Schizosaccharomyces pombe utp25, U3 small nucleolar RNA-associated protein 25

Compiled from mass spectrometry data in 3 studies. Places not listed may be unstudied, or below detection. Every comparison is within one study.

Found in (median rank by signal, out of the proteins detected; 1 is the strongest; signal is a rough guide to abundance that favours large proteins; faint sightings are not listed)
• cultured cells  no. 1500 of 3000 (2 studies)

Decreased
• phosphate-free medium for 4 h vs before starvation, in Schizosaccharomyces pombe whole-cell lysates: 1.4×
• phosphate-free medium for 8 h vs before starvation, in Schizosaccharomyces pombe whole-cell lysates: 1.7×
• phosphate-free medium for 12 h vs before starvation, in Schizosaccharomyces pombe whole-cell lysates: 1.9×
• phosphate-free medium for 24 h vs before starvation, in Schizosaccharomyces pombe whole-cell lysates: 1.8×